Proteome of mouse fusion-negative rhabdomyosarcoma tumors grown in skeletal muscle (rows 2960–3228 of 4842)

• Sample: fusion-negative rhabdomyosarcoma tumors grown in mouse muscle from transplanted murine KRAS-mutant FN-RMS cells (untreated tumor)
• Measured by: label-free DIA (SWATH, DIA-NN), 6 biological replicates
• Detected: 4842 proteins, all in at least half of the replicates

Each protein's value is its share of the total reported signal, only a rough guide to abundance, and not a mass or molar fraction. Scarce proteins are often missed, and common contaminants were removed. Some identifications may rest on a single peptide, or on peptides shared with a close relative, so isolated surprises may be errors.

| gene | accession | protein name | abundance (ppm) | detected in |
| --- | --- | --- | --- | --- |
| Tmem11 | Q8BK08 | Transmembrane protein 11, mitochondrial | 46 | 6/6 |
| Mmut | P16332 | Methylmalonyl-CoA mutase, mitochondrial | 45 | 6/6 |
| P10404 | P10404 | MLV-related proviral Env polyprotein | 45 | 6/6 |
| Irf2bp2 | E9Q1P8 | Interferon regulatory factor 2-binding protein 2 | 45 | 6/6 |
| Cnot3 | Q8K0V4 | CCR4-NOT transcription complex subunit 3 | 45 | 6/6 |
| Wdr33 | Q8K4P0 | pre-mRNA 3' end processing protein WDR33 | 45 | 5/6 |
| Vmn1r68 | E9Q0V3 | Vomeronasal type-1 receptor | 45 | 6/6 |
| Fcgrt | Q61559 | IgG receptor FcRn large subunit p51 | 45 | 6/6 |
| Mrpl18 | Q9CQL5 | Large ribosomal subunit protein uL18m | 45 | 6/6 |
| Lamtor2 | Q9JHS3 | Ragulator complex protein LAMTOR2 | 45 | 6/6 |
| Znf593 | Q9DB42 | Zinc finger protein 593 | 45 | 5/6 |
| Ogdhl | B2RXT3 | oxoglutarate dehydrogenase (succinyl-transferring) | 45 | 6/6 |
| Prrc2a | Q7TSC1 | Protein PRRC2A | 45 | 6/6 |
| Poglut2 | Q9JHP7 | Protein O-glucosyltransferase 2 | 45 | 6/6 |
| Clpx | Q9JHS4 | ATP-dependent clpX-like chaperone, mitochondrial | 45 | 6/6 |
| Dhx30 | Q99PU8 | ATP-dependent RNA helicase DHX30 | 45 | 6/6 |
| Ube2e3 | P52483 | Ubiquitin-conjugating enzyme E2 E3 | 45 | 6/6 |
| Itsn1 | Q9Z0R4 | Intersectin-1 | 45 | 6/6 |
| Edf1 | Q9JMG1 | Endothelial differentiation-related factor 1 | 45 | 6/6 |
| Gbf1 | Q6DFZ1 | Golgi-specific brefeldin A-resistance guanine nucleotide exchange factor 1 | 45 | 6/6 |
| Msr1 | P30204 | Macrophage scavenger receptor types I and II | 45 | 6/6 |
| Apcs | P12246 | Serum amyloid P-component | 45 | 6/6 |
| Ubap2 | Q91VX2 | Ubiquitin-associated protein 2 | 45 | 6/6 |
| Dhcr7 | O88455 | 7-dehydrocholesterol reductase | 45 | 6/6 |
| Entpd1 | P55772 | Ectonucleoside triphosphate diphosphohydrolase 1 | 45 | 6/6 |
| Smap1 | Q91VZ6 | Stromal membrane-associated protein 1 | 45 | 6/6 |
| Abi3 | Q8BYZ1 | ABI gene family member 3 | 45 | 5/6 |
| Mtmr2 | Q9Z2D1 | Phosphatidylinositol-3,5-bisphosphate 3-phosphatase MTMR2 | 45 | 6/6 |
| Plxnb2 | B2RXS4 | Plexin-B2 | 45 | 6/6 |
| Scarb2 | O35114 | Lysosome membrane protein 2 | 45 | 6/6 |
| Eif2ak2 | Q03963 | Interferon-induced, double-stranded RNA-activated protein kinase | 45 | 6/6 |
| Sart1 | Q9Z315 | U4/U6.U5 tri-snRNP-associated protein 1 | 45 | 6/6 |
| Mrps33 | Q9D2R8 | Small ribosomal subunit protein mS33 | 45 | 6/6 |
| Apool | Q78IK4 | MICOS complex subunit Mic27 | 44 | 6/6 |
| Dnajc24 | Q91ZF0 | DnaJ homolog subfamily C member 24 | 44 | 6/6 |
| Galnt2 | Q6PB93 | Polypeptide N-acetylgalactosaminyltransferase 2 | 44 | 6/6 |
| Znhit6 | Q3UFB2 | Box C/D snoRNA protein 1 | 44 | 4/6 |
| Lama4 | P97927 | Laminin subunit alpha-4 | 44 | 6/6 |
| Ntan1 | Q64311 | Protein N-terminal asparagine amidohydrolase | 44 | 6/6 |
| Abcd3 | P55096 | ATP-binding cassette sub-family D member 3 | 44 | 6/6 |
| Safb2 | Q80YR5 | Scaffold attachment factor B2 | 44 | 6/6 |
| Irf2bp1 | Q8R3Y8 | Interferon regulatory factor 2-binding protein 1 | 44 | 6/6 |
| Ints7 | Q7TQK1 | Integrator complex subunit 7 | 44 | 6/6 |
| Tsr1 | Q5SWD9 | Pre-rRNA-processing protein TSR1 homolog | 44 | 6/6 |
| Slfn9 | B1ARD6 | Schlafen family member 9 | 44 | 6/6 |
| Gclm | O09172 | Glutamate--cysteine ligase regulatory subunit | 44 | 6/6 |
| Gimap4 | Q99JY3 | GTPase IMAP family member 4 | 44 | 6/6 |
| Zc3h11a | Q6NZF1 | Zinc finger CCCH domain-containing protein 11A | 44 | 6/6 |
| Pggt1b | Q8BUY9 | Geranylgeranyl transferase type-1 subunit beta | 44 | 6/6 |
| Pam16 | Q9CQV1 | Mitochondrial import inner membrane translocase subunit TIM16 | 44 | 6/6 |
| Hpf1 | Q8CFE2 | Histone PARylation factor 1 | 44 | 6/6 |
| Ftsj3 | Q9DBE9 | pre-rRNA 2'-O-ribose RNA methyltransferase FTSJ3 | 44 | 6/6 |
| Casp1 | P29452 | Caspase-1 | 44 | 6/6 |
| Ppp2r5c | Q60996 | Serine/threonine-protein phosphatase 2A 56 kDa regulatory subunit gamma isoform | 44 | 6/6 |
| Dnajc5 | P60904 | DnaJ homolog subfamily C member 5 | 44 | 6/6 |
| Bpnt2 | Q80V26 | Golgi-resident adenosine 3',5'-bisphosphate 3'-phosphatase | 44 | 6/6 |
| Slc4a1 | P04919 | Band 3 anion transport protein | 44 | 6/6 |
| Vwa8 | Q8CC88 | von Willebrand factor A domain-containing protein 8 | 44 | 6/6 |
| Surf6 | P70279 | Surfeit locus protein 6 | 44 | 6/6 |
| Tbp | P29037 | TATA-box-binding protein | 44 | 6/6 |
| Pdcd4 | Q61823 | Programmed cell death protein 4 | 44 | 6/6 |
| Sh3kbp1 | Q8R550 | SH3 domain-containing kinase-binding protein 1 | 44 | 6/6 |
| Ccdc22 | Q9JIG7 | Coiled-coil domain-containing protein 22 | 44 | 6/6 |
| Jagn1 | Q5XKN4 | Protein jagunal homolog 1 | 44 | 6/6 |
| Abraxas2 | Q3TCJ1 | BRISC complex subunit Abraxas 2 | 44 | 6/6 |
| Arsa | P50428 | Arylsulfatase A | 43 | 6/6 |
| Nmt2 | O70311 | Glycylpeptide N-tetradecanoyltransferase 2 | 43 | 6/6 |
| Brd4 | Q9ESU6 | Bromodomain-containing protein 4 | 43 | 6/6 |
| Cnot2 | Q8C5L3 | CCR4-NOT transcription complex subunit 2 | 43 | 6/6 |
| Preb | Q9WUQ2 | Guanine nucleotide-exchange factor SEC12 | 43 | 6/6 |
| Hs2st1 | Q8R3H7 | Heparan sulfate 2-O-sulfotransferase 1 | 43 | 5/6 |
| Rab13 | Q9DD03 | Ras-related protein Rab-13 | 43 | 6/6 |
| Mrps6 | P58064 | Small ribosomal subunit protein bS6m | 43 | 6/6 |
| Msi2 | Q920Q6 | RNA-binding protein Musashi homolog 2 | 43 | 6/6 |
| Aldh16a1 | Q571I9 | Aldehyde dehydrogenase family 16 member A1 | 43 | 6/6 |
| Phip | Q8VDD9 | PH-interacting protein | 43 | 6/6 |
| Ighm | P01872 | Immunoglobulin heavy constant mu | 43 | 6/6 |
| Vrk1 | Q80X41 | Serine/threonine-protein kinase VRK1 | 43 | 6/6 |
| Trim47 | Q8C0E3 | E3 ubiquitin-protein ligase TRIM47 | 43 | 6/6 |
| Ubl4a | P21126 | Ubiquitin-like protein 4A | 43 | 6/6 |
| Mrps28 | Q9CY16 | Small ribosomal subunit protein bS1m | 43 | 6/6 |
| Ahcyl2 | Q68FL4 | Putative adenosylhomocysteinase 3 | 43 | 5/6 |
| Nck1 | Q99M51 | SH2/SH3 adapter protein Nck1 | 43 | 6/6 |
| Map2k2 | Q63932 | Dual specificity mitogen-activated protein kinase kinase 2 | 43 | 6/6 |
| Pbrm1 | Q8BSQ9 | Protein polybromo-1 | 43 | 5/6 |
| Tubb2b | Q9CWF2 | Tubulin beta-2B chain | 43 | 6/6 |
| Npl | Q9DCJ9 | N-acetylneuraminate lyase | 43 | 6/6 |
| Gadd45gip1 | Q9CR59 | Large ribosomal subunit protein mL64 | 43 | 6/6 |
| Hccs | P53702 | Holocytochrome c-type synthase | 43 | 6/6 |
| Mtr | A6H5Y3 | Methionine synthase | 43 | 6/6 |
| Irf2bpl | Q8K3X4 | Probable E3 ubiquitin-protein ligase IRF2BPL | 43 | 6/6 |
| Mxra8 | Q9DBV4 | Matrix remodeling-associated protein 8 | 43 | 6/6 |
| Sil1 | Q9EPK6 | Nucleotide exchange factor SIL1 | 43 | 6/6 |
| Nubp2 | Q9R061 | Cytosolic Fe-S cluster assembly factor NUBP2 | 43 | 6/6 |
| Dcun1d2 | Q8BZJ7 | DCN1-like protein 2 | 43 | 6/6 |
| Ddx50 | Q99MJ9 | ATP-dependent RNA helicase DDX50 | 43 | 4/6 |
| Jup | Q02257 | Junction plakoglobin | 42 | 6/6 |
| Tnfaip8l2 | Q9D8Y7 | Tumor necrosis factor alpha-induced protein 8-like protein 2 | 42 | 5/6 |
| Uckl1 | Q91YL3 | Uridine-cytidine kinase-like 1 | 42 | 6/6 |
| Cert1 | Q9EQG9 | Ceramide transfer protein | 42 | 6/6 |
| Nfu1 | Q9QZ23 | NFU1 iron-sulfur cluster scaffold homolog, mitochondrial | 42 | 6/6 |
| Krtcap2 | Q5RL79 | Dolichyl-diphosphooligosaccharide--protein glycosyltransferase subunit KCP2 | 42 | 6/6 |
| Mtnd1 | P03888 | NADH-ubiquinone oxidoreductase chain 1 | 42 | 6/6 |
| Thada | A8C756 | tRNA (32-2'-O)-methyltransferase regulator THADA | 42 | 6/6 |
| Denr | Q9CQJ6 | Density-regulated protein | 42 | 6/6 |
| Tulp3 | O88413 | Tubby-related protein 3 | 42 | 5/6 |
| Nit1 | Q8VDK1 | Deaminated glutathione amidase | 42 | 6/6 |
| Gna13 | P27601 | Guanine nucleotide-binding protein subunit alpha-13 | 42 | 6/6 |
| Klc1 | O88447 | Kinesin light chain 1 | 42 | 6/6 |
| Psmd10 | Q9Z2X2 | 26S proteasome non-ATPase regulatory subunit 10 | 42 | 6/6 |
| Noc2l | Q9WV70 | Nucleolar complex protein 2 homolog | 42 | 5/6 |
| Edc3 | Q8K2D3 | Enhancer of mRNA-decapping protein 3 | 42 | 6/6 |
| Crlf3 | Q9Z2L7 | Cytokine receptor-like factor 3 | 42 | 6/6 |
| Pon3 | Q62087 | Serum paraoxonase/lactonase 3 | 42 | 6/6 |
| Gtf2f1 | Q3THK3 | General transcription factor IIF subunit 1 | 42 | 6/6 |
| Msto1 | Q2YDW2 | Protein misato homolog 1 | 42 | 6/6 |
| Rad23a | P54726 | UV excision repair protein RAD23 homolog A | 42 | 6/6 |
| Lrpap1 | P55302 | Alpha-2-macroglobulin receptor-associated protein | 42 | 6/6 |
| Sipa1 | P46062 | Signal-induced proliferation-associated protein 1 | 42 | 6/6 |
| Ppp4r1 | Q8K2V1 | Serine/threonine-protein phosphatase 4 regulatory subunit 1 | 42 | 6/6 |
| Sdf2l1 | Q9ESP1 | Stromal cell-derived factor 2-like protein 1 | 42 | 6/6 |
| Cenpv | Q9CXS4 | Centromere protein V | 42 | 5/6 |
| Rgs10 | Q9CQE5 | Regulator of G-protein signaling 10 | 42 | 6/6 |
| Mix23 | Q8R3Q6 | Protein MIX23 | 42 | 6/6 |
| Thsd4 | Q3UTY6 | Thrombospondin type-1 domain-containing protein 4 | 42 | 4/6 |
| Fam98a | Q3TJZ6 | Protein FAM98A | 42 | 6/6 |
| Gemin4 | Q6P6L6 | Gem (Nuclear organelle) associated protein 4 | 42 | 6/6 |
| Tmem119 | Q8R138 | Transmembrane protein 119 | 42 | 6/6 |
| Stag1 | Q9D3E6 | Cohesin subunit SA-1 | 42 | 5/6 |
| Hspa13 | Q8BM72 | Heat shock 70 kDa protein 13 | 42 | 6/6 |
| Nfkb2 | Q9WTK5 | Nuclear factor NF-kappa-B p100 subunit | 41 | 6/6 |
| Cfap20 | Q8BTU1 | Cilia- and flagella-associated protein 20 | 41 | 6/6 |
| Armc1 | Q9D7A8 | Armadillo repeat-containing protein 1 | 41 | 6/6 |
| Ptp4a2 | O70274 | Protein tyrosine phosphatase type IVA 2 | 41 | 6/6 |
| Nop16 | Q9CPT5 | Nucleolar protein 16 | 41 | 6/6 |
| Ndufb7 | Q9CR61 | NADH dehydrogenase [ubiquinone] 1 beta subcomplex subunit 7 | 41 | 6/6 |
| Amot | Q8VHG2 | Angiomotin | 41 | 5/6 |
| Tyms | P07607 | Thymidylate synthase | 41 | 6/6 |
| Spats2 | Q8K1N4 | Spermatogenesis-associated serine-rich protein 2 | 41 | 6/6 |
| Cstdc4 | B2RV77 | Cystatin domain containing 4 | 41 | 6/6 |
| Ccnk | O88874 | Cyclin-K | 41 | 6/6 |
| Med23 | Q80YQ2 | Mediator of RNA polymerase II transcription subunit 23 | 41 | 6/6 |
| Smn1 | P97801 | Survival motor neuron protein | 41 | 5/6 |
| QNG1 | G3X8U3 | Queuosine 5'-phosphate N-glycosylase/hydrolase | 41 | 6/6 |
| Rab43 | Q8CG50 | Ras-related protein Rab-43 | 41 | 5/6 |
| Frg1 | P97376 | Protein FRG1 | 41 | 6/6 |
| Pramel15 | B1ARV6 | PRAME like 15 | 41 | 3/6 |
| Exoc3 | Q6KAR6 | Exocyst complex component 3 | 41 | 5/6 |
| Srsf11 | Q3UIX4 | Serine and arginine-rich splicing factor 11 | 41 | 6/6 |
| Supt16h | Q920B9 | FACT complex subunit SPT16 | 41 | 6/6 |
| Anapc4 | Q91W96 | Anaphase-promoting complex subunit 4 | 41 | 6/6 |
| Sirpa | P97797 | Tyrosine-protein phosphatase non-receptor type substrate 1 | 41 | 6/6 |
| Ssu72 | Q9CY97 | RNA polymerase II subunit A C-terminal domain phosphatase SSU72 | 41 | 6/6 |
| Lgals7 | O54974 | Galectin-7 | 41 | 6/6 |
| Ttc1 | Q91Z38 | Tetratricopeptide repeat protein 1 | 41 | 6/6 |
| Cog3 | Q8CI04 | Conserved oligomeric Golgi complex subunit 3 | 41 | 6/6 |
| Zfr | O88532 | Zinc finger RNA-binding protein | 41 | 6/6 |
| Mccc1 | Q99MR8 | Methylcrotonoyl-CoA carboxylase subunit alpha, mitochondrial | 41 | 6/6 |
| Xrcc6 | P23475 | X-ray repair cross-complementing protein 6 | 41 | 6/6 |
| Mki67 | E9PVX6 | Proliferation marker protein Ki-67 | 41 | 5/6 |
| Plscr3 | Q9JIZ9 | Phospholipid scramblase 3 | 40 | 6/6 |
| Igf1r | Q60751 | Insulin-like growth factor 1 receptor | 40 | 6/6 |
| Prkaa1 | Q5EG47 | 5'-AMP-activated protein kinase catalytic subunit alpha-1 | 40 | 6/6 |
| Cirbp | P60824 | Cold-inducible RNA-binding protein | 40 | 6/6 |
| Sh3bp1 | P55194 | SH3 domain-binding protein 1 | 40 | 6/6 |
| Aamp | Q3TJ22 | Angio-associated migratory protein | 40 | 6/6 |
| Pter | Q60866 | N-acetyltaurine hydrolase | 40 | 6/6 |
| Lcmt1 | A2RTH5 | Leucine carboxyl methyltransferase 1 | 40 | 6/6 |
| Khdrbs3 | Q9R226 | KH domain-containing, RNA-binding, signal transduction-associated protein 3 | 40 | 6/6 |
| Lactb2 | Q99KR3 | Endoribonuclease LACTB2 | 40 | 6/6 |
| Mettl1 | Q9Z120 | tRNA (guanine-N(7)-)-methyltransferase | 40 | 6/6 |
| Gnl2 | Q99LH1 | Nucleolar GTP-binding protein 2 | 40 | 5/6 |
| Scamp2 | Q9ERN0 | Secretory carrier-associated membrane protein 2 | 40 | 6/6 |
| Nelfe | P19426 | Negative elongation factor E | 40 | 5/6 |
| Acox3 | Q9EPL9 | Peroxisomal acyl-coenzyme A oxidase 3 | 40 | 6/6 |
| Rab3gap1 | Q80UJ7 | Rab3 GTPase-activating protein catalytic subunit | 40 | 6/6 |
| Ddx52 | Q8K301 | Probable ATP-dependent RNA helicase DDX52 | 40 | 5/6 |
| Srrm1 | Q52KI8 | Serine/arginine repetitive matrix protein 1 | 40 | 6/6 |
| Mrpl39 | Q9JKF7 | Large ribosomal subunit protein mL39 | 40 | 6/6 |
| Nol6 | Q8R5K4 | Nucleolar protein 6 | 40 | 5/6 |
| Polr1f | Q78WZ7 | DNA-directed RNA polymerase I subunit RPA43 | 40 | 6/6 |
| Usp19 | Q3UJD6 | Ubiquitin carboxyl-terminal hydrolase 19 | 40 | 6/6 |
| Fhod1 | Q6P9Q4 | FH1/FH2 domain-containing protein 1 | 40 | 6/6 |
| Col14a1 | Q80X19 | Collagen alpha-1(XIV) chain | 40 | 6/6 |
| Fbxw8 | Q8BIA4 | F-box/WD repeat-containing protein 8 | 40 | 6/6 |
| Dynlt1 | P51807 | Dynein light chain Tctex-type 1 | 40 | 6/6 |
| Npc1 | O35604 | NPC intracellular cholesterol transporter 1 | 40 | 6/6 |
| Tpsb2 | P21845 | Tryptase beta-2 | 40 | 6/6 |
| Htatip2 | Q9Z2G9 | Protein HTATIP2 | 40 | 6/6 |
| Wdr4 | Q9EP82 | tRNA (guanine-N(7)-)-methyltransferase non-catalytic subunit WDR4 | 40 | 6/6 |
| Kin | Q8K339 | DNA/RNA-binding protein KIN17 | 40 | 5/6 |
| Dynlt3 | P56387 | Dynein light chain Tctex-type 3 | 40 | 5/6 |
| Mtor | Q9JLN9 | Serine/threonine-protein kinase mTOR | 40 | 6/6 |
| Ndufb1 | P0DN34 | NADH dehydrogenase [ubiquinone] 1 beta subcomplex subunit 1 | 40 | 6/6 |
| Yipf3 | Q3UDR8 | Protein YIPF3 | 40 | 6/6 |
| Tln2 | Q71LX4 | Talin-2 | 40 | 3/6 |
| Trmt5 | Q9D0C4 | tRNA (guanine(37)-N(1))-methyltransferase | 39 | 6/6 |
| Polr2l | P62876 | DNA-directed RNA polymerases I, II, and III subunit RPABC5 | 39 | 6/6 |
| Cpped1 | Q8BFS6 | Serine/threonine-protein phosphatase CPPED1 | 39 | 6/6 |
| Angptl2 | Q9R045 | Angiopoietin-related protein 2 | 39 | 6/6 |
| Inf2 | Q0GNC1 | Inverted formin-2 | 39 | 6/6 |
| Pde12 | Q3TIU4 | 2',5'-phosphodiesterase 12 | 39 | 6/6 |
| Ckmt2 | Q6P8J7 | Creatine kinase S-type, mitochondrial | 39 | 4/6 |
| Ubr1 | O70481 | E3 ubiquitin-protein ligase UBR1 | 39 | 4/6 |
| Usp10 | P52479 | Ubiquitin carboxyl-terminal hydrolase 10 | 39 | 6/6 |
| Nifk | Q91VE6 | MKI67 FHA domain-interacting nucleolar phosphoprotein | 39 | 5/6 |
| Nup43 | P59235 | Nucleoporin Nup43 | 39 | 6/6 |
| Ca1 | P13634 | Carbonic anhydrase 1 | 39 | 6/6 |
| Stx4 | P70452 | Syntaxin-4 | 39 | 6/6 |
| Antxr2 | Q6DFX2 | Anthrax toxin receptor 2 | 39 | 5/6 |
| Pola2 | P33611 | DNA polymerase alpha subunit B | 39 | 6/6 |
| Arid1a | A2BH40 | AT-rich interactive domain-containing protein 1A | 39 | 5/6 |
| Ptcd3 | Q14C51 | Small ribosomal subunit protein mS39 | 39 | 6/6 |
| Gopc | Q8BH60 | Golgi-associated PDZ and coiled-coil motif-containing protein | 39 | 6/6 |
| Ube2q1 | Q7TSS2 | Ubiquitin-conjugating enzyme E2 Q1 | 39 | 6/6 |
| Rin1 | Q921Q7 | Ras and Rab interactor 1 | 39 | 6/6 |
| Lsp1 | P19973 | Lymphocyte-specific protein 1 | 39 | 6/6 |
| Cwc22 | Q8C5N3 | Pre-mRNA-splicing factor CWC22 homolog | 39 | 5/6 |
| Pals2 | Q9JLB0 | Protein PALS2 | 39 | 6/6 |
| Letm1 | Q9Z2I0 | Mitochondrial proton/calcium exchanger protein | 39 | 6/6 |
| Fut8 | Q9WTS2 | Alpha-(1,6)-fucosyltransferase | 39 | 5/6 |
| Dcun1d5 | Q9CXV9 | DCN1-like protein 5 | 39 | 6/6 |
| Stat6 | P52633 | Signal transducer and transcription activator 6 | 39 | 6/6 |
| Serpinf2 | Q61247 | Alpha-2-antiplasmin | 39 | 6/6 |
| Lrrc41 | Q8K1C9 | Leucine-rich repeat-containing protein 41 | 39 | 6/6 |
| Wdr75 | Q3U821 | WD repeat-containing protein 75 | 39 | 4/6 |
| Ssrp1 | Q08943 | FACT complex subunit SSRP1 | 39 | 5/6 |
| Cd276 | Q8VE98 | CD276 antigen | 39 | 5/6 |
| Psme3ip1 | Q91WE2 | PSME3-interacting protein | 39 | 6/6 |
| Wdhd1 | P59328 | WD repeat and HMG-box DNA-binding protein 1 | 39 | 4/6 |
| Ndrg3 | Q9QYF9 | Protein NDRG3 | 39 | 6/6 |
| Tle3 | Q08122 | Transducin-like enhancer protein 3 | 38 | 6/6 |
| Nf1 | Q04690 | Neurofibromin | 38 | 5/6 |
| Sumf2 | Q8BPG6 | Inactive C-alpha-formylglycine-generating enzyme 2 | 38 | 6/6 |
| Cwc27 | Q3TKY6 | Spliceosome-associated protein CWC27 homolog | 38 | 6/6 |
| Spg21 | Q9CQC8 | Maspardin | 38 | 4/6 |
| Xpnpep3 | B7ZMP1 | Xaa-Pro aminopeptidase 3 | 38 | 6/6 |
| Anapc2 | Q8BZQ7 | Anaphase-promoting complex subunit 2 | 38 | 6/6 |
| Mindy1 | Q76LS9 | Ubiquitin carboxyl-terminal hydrolase MINDY-1 | 38 | 6/6 |
| Wipf1 | Q8K1I7 | WAS/WASL-interacting protein family member 1 | 38 | 6/6 |
| Pf4 | Q9Z126 | Platelet factor 4 | 38 | 6/6 |
| Grsf1 | Q8C5Q4 | G-rich sequence factor 1 | 38 | 6/6 |
| Ube2l6 | Q9QZU9 | Ubiquitin/ISG15-conjugating enzyme E2 L6 | 38 | 6/6 |
| Arrb2 | Q91YI4 | Beta-arrestin-2 | 38 | 6/6 |
| Pde6d | O55057 | Retinal rod rhodopsin-sensitive cGMP 3',5'-cyclic phosphodiesterase subunit delta | 38 | 6/6 |
| Exoc1 | Q8R3S6 | Exocyst complex component 1 | 38 | 5/6 |
| Epb41l3 | Q9WV92 | Band 4.1-like protein 3 | 38 | 6/6 |
| Rbbp5 | Q8BX09 | Retinoblastoma-binding protein 5 | 38 | 6/6 |
| Emb | P21995 | Embigin | 38 | 6/6 |
| Gja1 | P23242 | Gap junction alpha-1 protein | 38 | 6/6 |
| Ctu1 | Q99J10 | Cytoplasmic tRNA 2-thiolation protein 1 | 38 | 6/6 |
| Ints11 | Q9CWS4 | Integrator complex subunit 11 | 38 | 6/6 |
| Aak1 | Q3UHJ0 | AP2-associated protein kinase 1 | 38 | 6/6 |
| Plxna1 | P70206 | Plexin-A1 | 38 | 6/6 |
| Acsl1 | P41216 | Long-chain-fatty-acid--CoA ligase 1 | 38 | 6/6 |
| Fmnl3 | Q6ZPF4 | Formin-like protein 3 | 38 | 6/6 |
| Adissp | Q9D1K7 | Adipose-secreted signaling protein | 38 | 6/6 |
| Armc6 | Q8BNU0 | Armadillo repeat-containing protein 6 | 38 | 6/6 |
| Gm2296 | A0A6I8MX03 | Predicted gene 2296 | 38 | 4/6 |
| Plekha2 | Q9ERS5 | Pleckstrin homology domain-containing family A member 2 | 38 | 6/6 |
| Spry4 | Q9WTP2 | Protein sprouty homolog 4 | 37 | 6/6 |
| Serpina3m | Q03734 | Serine protease inhibitor A3M | 37 | 6/6 |
| Vamp7 | P70280 | Vesicle-associated membrane protein 7 | 37 | 6/6 |
| Ptprg | Q05909 | Receptor-type tyrosine-protein phosphatase gamma | 37 | 5/6 |
| Nrbp1 | Q99J45 | Nuclear receptor-binding protein | 37 | 6/6 |
| Clybl | Q8R4N0 | Citramalyl-CoA lyase, mitochondrial | 37 | 6/6 |
| Nefm | P08553 | Neurofilament medium polypeptide | 37 | 5/6 |
| Tdp2 | Q9JJX7 | Tyrosyl-DNA phosphodiesterase 2 | 37 | 6/6 |
| Psmf1 | Q8BHL8 | Proteasome inhibitor PI31 subunit | 37 | 6/6 |